Polar metabolites in the heart of male C57BL/6J mice on a control diet (positive-mode targeted LC-MS/MS)

Hearts were taken from male C57BL/6J mice after 30 weeks on a control diet that started at 8 weeks of age. The hearts were freeze-clamped at collection, and the water-soluble phase of a methanol–water–chloroform extract was analysed. A predefined panel of amino acids, acylcarnitines, nucleosides and related compounds was measured in positive ionization mode.

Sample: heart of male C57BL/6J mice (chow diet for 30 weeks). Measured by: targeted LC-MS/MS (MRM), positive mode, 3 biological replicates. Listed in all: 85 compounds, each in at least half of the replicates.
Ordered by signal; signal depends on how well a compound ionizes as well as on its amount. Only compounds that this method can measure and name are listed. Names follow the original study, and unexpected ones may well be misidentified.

Adenosine
CAR 2:0
Carnitine
Betaine
Glutamic acid
Lysine
Taurine
Arginine
Butyrylcarnitine
Trimethylamine
N-Acetylglutamine
Histidine
Leucine
Phenylalanine
1-Methylhistamine
Leucine or Isoleucine
Alanine
Uridine
Cytidine
Trimethylamine N-oxide
Threonine
Cytosine
Homoserine
Tryptophan
ADMA
Spermine
Creatine
Phosphocholine
Proline
Valine
Acetylcholine
Aspartic acid
trans-4-Hydroxyproline
Anserine
Pyridoxine
Isovalerylcarnitine
Tyrosine
Carnosine
Methionine sulfoxide
Choline
3-Methyl-2-oxovaleric acid
Glutamine
Serotonin
Asparagine
Methionine
Citrulline
Serine
Riboflavin
Isoleucine
Histamine
NG-Monomethyl-L-arginine
5-Aminolevulinic acid
DMGV
Cystamine
beta-Alanine
2-Methylbutyrylcarnitine
Phosphoethanolamine
Acetoacetic acid
Ornithine
Kynurenic acid
Deoxycytidine
3-Aminoisobutyric acid
Indole-3-propionic acid
4-Methyl-2-oxovaleric acid
Thymidine
Glycine
GABA
3-Hydroxykynurenine
5-Hydroxyindoleacetic acid
Arachidonic acid
cAMP
Triiodothyronine
2-Aminoadipic acid
Propionylcarnitine
Purine
Thiamine
Anandamide
2-Arachidonoylglycerol
3-Methyl-2-oxovaleric acid or 2-Oxoisovaleric acid
Cysteamine
Glyoxylic acid
Deoxyadenosine
Thyroxine
Cysteine
Glycerol

Adenosine, acetylcarnitine (CAR 2:0), free carnitine and betaine give the strongest signals, which fits heart muscle's reliance on fatty-acid oxidation through the carnitine shuttle. Signal in a targeted panel depends on ionization efficiency as well as on amount, so ranks between different compounds are only a rough guide.